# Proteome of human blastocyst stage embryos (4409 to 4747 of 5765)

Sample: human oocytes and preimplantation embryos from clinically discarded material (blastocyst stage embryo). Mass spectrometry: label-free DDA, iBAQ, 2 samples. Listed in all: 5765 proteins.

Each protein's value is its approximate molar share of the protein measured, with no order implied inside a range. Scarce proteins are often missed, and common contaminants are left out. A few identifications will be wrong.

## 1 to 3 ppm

  ABCD3
  ACP5
  ACSS2
  ADGRA3
  AGBL5
  AGO2
  AIRIM
  ANAPC5
  ARB2A
  ARFRP1
  ARHGAP35
  ARHGEF10
  ARHGEF19
  ARIH2
  ARL6
  ARMC6
  ASCC2
  ATG14
  ATP2B4
  ATRX
  AVEN
  B3GLCT
  BCL10
  BCOR
  BORCS6
  BRD3
  BTBD2
  BZW2
  C2CD2
  CAMSAP2
  CASP9
  CCDC51
  CCDC93
  CCM2
  CDC42EP1
  CDC45
  CDT1
  CELSR2
  CEMIP2
  CEP104
  CEP170B
  CEP76
  CERK
  CHAMP1
  CHCHD5
  CHD1L
  CIAO2A
  CIT
  CNOT11
  CNOT6
  COG5
  COG7
  COL14A1
  COPS7A
  CORO7
  CPEB4/CPEB3
  CPT1C
  CPTP
  CSNK1G1
  CTBP2
  CTDNEP1
  CUZD1
  CXorf38
  CYTH1
  DBNL
  DDX28
  DDX59
  DHX8
  DIDO1
  DLG5
  DNA2
  DNAJB4
  DNAL1
  DRG2
  EFCAB11
  EIF2AK4
  EIF4EBP2
  ELP2
  ERF
  ERI1
  ESPL1
  ESYT2
  ETV6
  EXOC3L4
  EXOC8
  FAN1
  FANCD2
  FBXO41
  FBXW4
  FCHSD2
  FER
  FGD5
  FLT1
  FPGT
  GAK
  GALNT16
  GALNT4
  GATAD1
  GDAP1L1
  GGT1/GGT3P/GGT2P
  GHITM
  GIPC1
  GMPR2
  GNB5
  GPATCH2
  GPR107
  GPSM1
  GSDMD
  H6PD
  HABP4
  HAPLN3
  HEATR3
  HEATR5B
  HECTD1
  HECTD3
  HERC2
  HIVEP1
  HNRNPH2
  HPS3
  HPS5
  HSP90AB4P
  HTATSF1
  ICE1
  IDUA
  IGFBPL1
  IGSF8
  IK
  INPPL1
  INTS13
  INTS4
  IRF2BP1
  IRF6
  ITGB4
  ITPR1
  JARID2
  JMJD8
  KLC1
  KLHL20
  KNTC1
  KRT7
  L3MBTL3
  LBR
  LCK
  LDAH
  LEMD2
  LEMD3
  LMO3/LMO1
  LMO4
  LRBA
  LRP1
  LYN
  MACROD1
  MAGI2
  MAGT1
  MALSU1
  MAN2A2
  MAP1A
  MAP2
  MAP3K2
  MAP4K2
  MCF2L
  MDP1
  ME2
  MED13
  MED8
  MEF2D
  MELK
  MLH1
  MORC3
  MOSPD2
  MPP7
  MRNIP
  MRPS9
  MTCH1
  MTRF1L
  MYO1D
  NAP1L2
  NCAPG2
  NCK1
  NCOR2
  NDRG2
  NEK2
  NELFA
  NELFE
  NFATC3
  NMNAT1
  NOA1
  NOL8
  NOP53
  NOVA2
  OBSL1
  ODF2L
  OGFR
  OSBPL10
  OSBPL1A
  OSGEP
  PARD6G
  PCIF1
  PCYT1B
  PHF1
  PHF3
  PIK3R3
  PKLR
  PKP3
  PLEKHB2
  PLEKHG4B
  PLXND1
  PMS2
  PNKP
  PNPLA2
  POLG
  POLR1B
  PPAN
  PPIL2
  PPP2R1B
  PPP2R5A
  PPP6C
  PRKCD
  PRODH
  PRR5
  PTPN23
  PTPN5
  PYGL
  QPCTL
  QPRT
  RAB23
  RAB25
  RAB3GAP2
  RABEP1
  RAD18
  RAD51
  RAD54B
  RAD54L
  RAD54L2
  RBM27
  RC3H1
  RCBTB1
  RCC1L
  RCL1
  RELCH
  RFX7
  RICTOR
  RILPL1
  RMDN1
  RNF25
  RNMT
  RPP38
  SARM1
  SBF2
  SCAF4
  SCRIB
  SDSL
  SERPINF1
  SFSWAP
  SH2D3C
  SH3BP4
  SH3GL3
  SHANK2
  SKA3
  SLC2A8
  SLC35E1
  SLC38A1
  SLC7A6
  SMC6
  SNIP1
  SPC24
  SPECC1L
  SPG11
  SPG21
  SPNS1
  SRPK2
  SS18L2
  SSX2IP
  STARD3
  STRIP1
  SUN1
  SYT11
  TANC1
  TAOK1
  TAPT1
  TARBP2
  TASOR2
  TBC1D13
  TBL2
  TCF20
  TDP1
  TEAD3
  TMEM14C
  TMTC4
  TNIK
  TNS3
  TOP3A
  TOX3
  TRAF5
  TRAPPC13
  TRIM24
  TRIM5
  TRMT2B
  TSC2
  TYW5
  UAP1
  UBAC2
  UBE2Q2
  UBR3
  UNC5D
  URGCP
  USP32
  UTRN
  VAV1
  VEZT
  VIPAS39
  WASH3P/WASH2P/WASHC1/…
  WASHC2A
  WDR47
  WNK1
  WWC3
  YIF1A
  YLPM1
  YY2
  ZBTB14
  ZBTB17
  ZC2HC1A
  ZC3H11A
  ZC3H4
  ZCCHC9
  ZFC3H1
  ZMYM1
  ZNF142
  ZNF185
  ZNF219
  ZNF322
  ZNF462
  ZNF532
  ZNF57
  ZNF709
  ZNF76
  ZNRF1
  ZSCAN20
  ZSWIM1